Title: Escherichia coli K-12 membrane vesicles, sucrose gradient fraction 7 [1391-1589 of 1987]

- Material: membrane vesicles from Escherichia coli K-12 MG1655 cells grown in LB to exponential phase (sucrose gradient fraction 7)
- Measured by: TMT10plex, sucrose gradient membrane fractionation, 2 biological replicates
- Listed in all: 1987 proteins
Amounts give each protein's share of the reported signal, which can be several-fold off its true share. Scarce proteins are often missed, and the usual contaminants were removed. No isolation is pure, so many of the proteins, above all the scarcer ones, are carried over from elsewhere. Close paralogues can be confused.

- L-arabinose transport system permease protein AraH (araH)	86 ppm
- Serine/threonine transporter SstT (sstT)	86 ppm
- Probable dimethyl sulfoxide reductase chain YnfF (ynfF)	86 ppm
- N-acetylmuramoyl-L-alanine amidase AmiB (amiB)	86 ppm
- Ribose import binding protein RbsB (rbsB)	86 ppm
- HTH-type transcriptional regulator AppY (appY)	85 ppm
- Ribosomal RNA small subunit methyltransferase C (rsmC)	85 ppm
- Anti-bacteriophage protein A (abpA)	85 ppm
- Phosphoheptose isomerase (gmhA)	85 ppm
- Transcriptional repressor PaaX (paaX)	85 ppm
- Uncharacterized tRNA/rRNA methyltransferase LasT (lasT)	85 ppm
- N-acetylmuramoyl-L-alanine amidase AmiC (amiC)	85 ppm
- Nickel import ATP-binding protein NikE (nikE)	85 ppm
- Heme exporter protein C (ccmC)	85 ppm
- DNA-binding protein HU-alpha (hupA)	84 ppm
- Cytochrome bo(3) ubiquinol oxidase subunit 3 (cyoC)	84 ppm
- Uncharacterized MFS-type transporter YfcJ (yfcJ)	84 ppm
- 2-isopropylmalate synthase (leuA)	84 ppm
- Crossover junction endodeoxyribonuclease RuvC (ruvC)	84 ppm
- Regulatory protein AtoC (atoC)	84 ppm
- 2-dehydro-3-deoxy-D-gluconate 5-dehydrogenase (kduD)	83 ppm
- tRNA (guanine-N(1)-)-methyltransferase (trmD)	83 ppm
- Colicin V production protein (cvpA)	83 ppm
- Putative NAD(P)-binding protein YraR (yraR)	83 ppm
- Vitamin B12-binding protein (btuF)	83 ppm
- Probable diguanylate cyclase DgcE (dgcE)	83 ppm
- Toxin YjjJ (yjjJ)	83 ppm
- Uncharacterized ABC transporter ATP-binding protein YdcT (ydcT)	83 ppm
- Lipoprotein BsmA (bsmA)	83 ppm
- Hexuronate transporter (exuT)	83 ppm
- Ribosomal RNA small subunit methyltransferase I (rsmI)	82 ppm
- Uncharacterized protein YadE (yadE)	82 ppm
- Nickel-binding periplasmic protein (nikA)	82 ppm
- Glycine cleavage system transcriptional activator (gcvA)	82 ppm
- Formamidopyrimidine-DNA glycosylase (mutM)	82 ppm
- Acyl carrier protein (acpP)	82 ppm
- Ribose-5-phosphate isomerase A (rpiA)	82 ppm
- Glucose-1-phosphatase (agp)	81 ppm
- Probable L,D-transpeptidase YcbB (ycbB)	81 ppm
- NH(3)-dependent NAD(+) synthetase (nadE)	81 ppm
- Uncharacterized chaperone protein YegD (yegD)	81 ppm
- Ethanolamine ammonia-lyase large subunit (eutB)	81 ppm
- Peroxiredoxin Bcp (bcp)	81 ppm
- Single-stranded DNA-binding protein (ssb)	80 ppm
- Pyridoxal phosphate homeostasis protein (yggS)	80 ppm
- Cyclic-di-GMP-binding biofilm dispersal mediator protein (bdcA)	80 ppm
- ATP-dependent Clp protease adapter protein ClpS (clpS)	80 ppm
- Carbohydrate diacid regulator (cdaR)	80 ppm
- Potassium-transporting ATPase ATP-binding subunit (kdpB)	80 ppm
- UPF0126 inner membrane protein YadS (yadS)	79 ppm
- N-acetylmannosamine kinase (nanK)	79 ppm
- Nucleoside permease NupG (nupG)	79 ppm
- Cytochrome c-type protein NapC (napC)	79 ppm
- Protein YdhQ (ydhQ)	79 ppm
- Uncharacterized protein YieE (yieE)	79 ppm
- Cold shock-like protein CspC (cspC)	79 ppm
- Glucose-1-phosphate adenylyltransferase (glgC)	78 ppm
- Autoinducer 2 import ATP-binding protein LsrA (lsrA)	78 ppm
- Molybdenum transport system permease protein ModB (modB)	78 ppm
- Triosephosphate isomerase (tpiA)	78 ppm
- 7-carboxy-7-deazaguanine synthase (queE)	78 ppm
- Type 1 fimbriae regulatory protein FimB (fimB)	78 ppm
- HTH-type transcriptional regulator IscR (iscR)	78 ppm
- DNA-binding transcriptional activator EvgA (evgA)	77 ppm
- Probable dehydratase YbiW (ybiW)	77 ppm
- Magnesium and cobalt efflux protein CorC (corC)	77 ppm
- Ferredoxin-type protein NapH (napH)	77 ppm
- Uncharacterized transcriptional regulator YjhU (yjhU)	76 ppm
- Sulfate/thiosulfate import ATP-binding protein CysA (cysA)	76 ppm
- Glutathione transport system permease protein GsiD (gsiD)	76 ppm
- Lipopolysaccharide 1,6-galactosyltransferase (waaB)	75 ppm
- Putative nucleoside transporter YegT (yegT)	74 ppm
- Ribosomal small subunit pseudouridine synthase A (rsuA)	74 ppm
- Xaa-Pro dipeptidase (pepQ)	74 ppm
- Uncharacterized protein YbfA (ybfA)	73 ppm
- ATP-dependent RNA helicase DbpA (dbpA)	73 ppm
- Lipopolysaccharide assembly protein A (lapA)	73 ppm
- Carbamoyl phosphate synthase small chain (carA)	73 ppm
- Exodeoxyribonuclease I (sbcB)	73 ppm
- Homoserine kinase (thrB)	73 ppm
- Isocitrate dehydrogenase kinase/phosphatase (aceK)	73 ppm
- Cell division protein DrpB (drpB)	73 ppm
- Signal transduction histidine-protein kinase AtoS (atoS)	73 ppm
- tRNA/tmRNA (uracil-C(5))-methyltransferase (trmA)	72 ppm
- Flagellin (fliC)	72 ppm
- N-acetylmuramic acid 6-phosphate etherase (murQ)	72 ppm
- Oxidoreductase YdhF (ydhF)	72 ppm
- Uncharacterized protein YciH (yciH)	72 ppm
- D-serine/D-alanine/glycine transporter (cycA)	72 ppm
- Uncharacterized protein YggT (yggT)	72 ppm
- Replicative helicase loader DnaC (dnaC)	72 ppm
- 7-cyano-7-deazaguanine synthase (queC)	71 ppm
- Uncharacterized HTH-type transcriptional regulator YeiE (yeiE)	71 ppm
- DNA-binding protein Fis (fis)	71 ppm
- Putative RNA-binding protein YbcJ (ybcJ)	71 ppm
- RNA polymerase-binding transcription factor DksA (dksA)	71 ppm
- Phage shock protein B (pspB)	71 ppm
- Fosmidomycin resistance protein (fsr)	71 ppm
- Glutaredoxin 2 (grxB)	70 ppm
- HTH-type transcriptional regulator HdfR (hdfR)	70 ppm
- Leucyl/phenylalanyl-tRNA--protein transferase (aat)	70 ppm
- ATP-dependent dethiobiotin synthetase BioD 2 (bioD2)	70 ppm
- Protein YcgL (ycgL)	69 ppm
- Sialic acid transporter NanX (nanX)	69 ppm
- Gamma-glutamyl phosphate reductase (proA)	69 ppm
- Inner membrane protein YecN (yecN)	69 ppm
- Chaperone protein YcdY (ycdY)	69 ppm
- RecBCD enzyme subunit RecC (recC)	68 ppm
- Putative magnesium transporter YhiD (yhiD)	68 ppm
- Cold shock protein CspA (cspA)	68 ppm
- Universal stress protein D (uspD)	68 ppm
- Arginine exporter protein ArgO (argO)	68 ppm
- Transcriptional regulator YqjI (yqjI)	67 ppm
- Glutaminase 2 (glsA2)	67 ppm
- UPF0757 protein YmgG (ymgG)	67 ppm
- Probable acetyl-CoA acetyltransferase (yqeF)	67 ppm
- Ribosome maturation factor RimP (rimP)	67 ppm
- Uncharacterized protein YggN (yggN)	67 ppm
- dCTP deaminase (dcd)	67 ppm
- Uncharacterized MFS-type transporter YhjX (yhjX)	67 ppm
- Ribosomal silencing factor RsfS (rsfS)	67 ppm
- Hydrogenase-1 small chain (hyaA)	67 ppm
- Uncharacterized protein YnjA (ynjA)	67 ppm
- Thiol peroxidase (tpx)	66 ppm
- Uncharacterized protein YibL (yibL)	66 ppm
- Putative N-acetylmannosamine-6-phosphate 2-epimerase (nanE)	66 ppm
- Inorganic pyrophosphatase (ppa)	66 ppm
- Uncharacterized HTH-type transcriptional regulator YdcI (ydcI)	66 ppm
- Uncharacterized protein YtfK (ytfK)	66 ppm
- ATP synthase protein I (atpI)	66 ppm
- Tat proofreading chaperone DmsD (dmsD)	65 ppm
- Uncharacterized protein YbhP (ybhP)	65 ppm
- Protoheme IX farnesyltransferase (cyoE)	65 ppm
- Dual-action ribosomal maturation protein DarP (darP)	65 ppm
- D-galactose/methyl-galactoside binding periplasmic protein MglB (mglB)	65 ppm
- Respiratory nitrate reductase 2 beta chain (narY)	65 ppm
- Ribosomal RNA small subunit methyltransferase D (rsmD)	65 ppm
- Uncharacterized protein YkgH (ykgH)	64 ppm
- UDP-N-acetylmuramoylalanine--D-glutamate ligase (murD)	64 ppm
- Chorismate pyruvate-lyase (ubiC)	64 ppm
- Bifunctional protein FolD (folD)	63 ppm
- Uncharacterized protein YdcD (ydcD)	63 ppm
- Bifunctional purine biosynthesis protein PurH (purH)	63 ppm
- Chromosome partition protein MukE (mukE)	63 ppm
- Uncharacterized lipoprotein YfgH (yfgH)	63 ppm
- 6,7-dimethyl-8-ribityllumazine synthase (ribE)	63 ppm
- FKBP-type peptidyl-prolyl cis-trans isomerase SlyD (slyD)	63 ppm
- Protein NrfC (nrfC)	63 ppm
- GTP cyclohydrolase 1 type 2 homolog (ybgI)	62 ppm
- Uxu operon transcriptional regulator (uxuR)	62 ppm
- Ribonuclease I (rna)	62 ppm
- Superoxide dismutase [Fe] (sodB)	62 ppm
- Bacterioferritin (bfr)	62 ppm
- Signal transduction histidine-protein kinase/phosphatase UhpB (uhpB)	62 ppm
- ATP-dependent RNA helicase HrpB (hrpB)	62 ppm
- Regulatory protein AsnC (asnC)	61 ppm
- Agmatinase (speB)	61 ppm
- Uncharacterized protein YeiB (yeiB)	61 ppm
- UPF0229 protein YeaH (yeaH)	61 ppm
- Pseudouridine-5'-phosphate glycosidase (psuG)	61 ppm
- Inner membrane protein YghB (yghB)	61 ppm
- Flagellar P-ring protein (flgI)	60 ppm
- Putative dimethyl sulfoxide reductase chain YnfE (ynfE)	60 ppm
- 3-mercaptopyruvate sulfurtransferase (sseA)	60 ppm
- Small ribosomal subunit biogenesis GTPase RsgA (rsgA)	60 ppm
- Octanoyltransferase (lipB)	60 ppm
- Uncharacterized transporter YebQ (yebQ)	60 ppm
- Phosphoribosylglycinamide formyltransferase (purN)	60 ppm
- Uncharacterized N-acetyltransferase YjgM (yjgM)	59 ppm
- Alpha-galactosidase (melA)	59 ppm
- Peptide deformylase (def)	59 ppm
- Glutamate decarboxylase alpha (gadA)	59 ppm
- tRNA-specific adenosine deaminase (tadA)	59 ppm
- Enterobactin synthase component B (entB)	58 ppm
- Molybdopterin molybdenumtransferase (moeA)	58 ppm
- HTH-type transcriptional dual regulator CecR (cecR)	58 ppm
- Putative O-antigen transporter (rfbX)	58 ppm
- DNA repair protein RecN (recN)	58 ppm
- Aminoalkylphosphonate N-acetyltransferase (phnO)	58 ppm
- Glutamate/aspartate import permease protein GltK (gltK)	57 ppm
- Probable transcriptional regulatory protein YebC (yebC)	57 ppm
- Large ribosomal subunit protein bL31 (rpmE)	57 ppm
- AMP nucleosidase (amn)	57 ppm
- 33 kDa chaperonin (hslO)	57 ppm
- Aspartate carbamoyltransferase catalytic subunit (pyrB)	57 ppm
- Transcriptional repressor NrdR (nrdR)	57 ppm
- Putative symporter YfeH (yfeH)	57 ppm
- Inner membrane transport permease YhhJ (yhhJ)	57 ppm
- Fe(3+) dicitrate transport system permease protein FecC (fecC)	56 ppm
- Large ribosomal subunit protein bL35 (rpmI)	56 ppm
- Phosphatidylglycerophosphatase B (pgpB)	56 ppm
- Periplasmic chaperone Spy (spy)	55 ppm
- 4-hydroxy-tetrahydrodipicolinate synthase (dapA)	55 ppm
- UDP-N-acetylglucosamine 2-epimerase (wecB)	55 ppm
- Formyltetrahydrofolate deformylase (purU)	55 ppm
- L-seryl-tRNA(Sec) selenium transferase (selA)	55 ppm
- Putative transport protein YdiK (ydiK)	55 ppm
- Gamma-glutamylcyclotransferase family protein YtfP (ytfP)	54 ppm
- L-fuculokinase (fucK)	54 ppm